DTD1, D-aminoacyl-tRNA deacylase, Gallus gallus

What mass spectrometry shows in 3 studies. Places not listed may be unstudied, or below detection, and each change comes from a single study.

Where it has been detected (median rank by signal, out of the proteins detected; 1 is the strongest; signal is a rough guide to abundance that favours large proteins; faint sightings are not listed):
  brain — #2700 of 6300 (1 study)
  midbrain — #2900 of 5800 (1 study)

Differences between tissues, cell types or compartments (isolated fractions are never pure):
  migrasomes (collagen) vs cell body [Gallus gallus embryo cells]: 1.7x lower (n=3)
  migrasomes (trypsin) vs cell body [Gallus gallus embryo cells]: 1.7x lower (n=2)